Mus musculus Fzd4 (Frizzled-4)

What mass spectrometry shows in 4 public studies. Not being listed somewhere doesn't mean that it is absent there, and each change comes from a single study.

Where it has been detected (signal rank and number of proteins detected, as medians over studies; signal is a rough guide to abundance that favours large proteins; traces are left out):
  urine | #320 of 610 (2 studies, 250 to 380)

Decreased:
  medium from Atg7 knockout adipocytes vs medium from wild type adipocytes, both on high-fat diet [medium conditioned for 24 h by gonadal white adipose tissue adipocytes from high-fat-diet-fed mice]: 3.5× (n=4)

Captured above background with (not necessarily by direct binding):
  FZD4-BioID pull-down vs GFP-BioID pull-down [streptavidin pull-downs of V5-FZD4-BioID from mouse bEnd.3 brain endothelial cells vs streptavidin pull-downs of GFP-BioID from mouse bEnd.3 brain endothelial cells]: quantified only in FZD4 bait (n=2)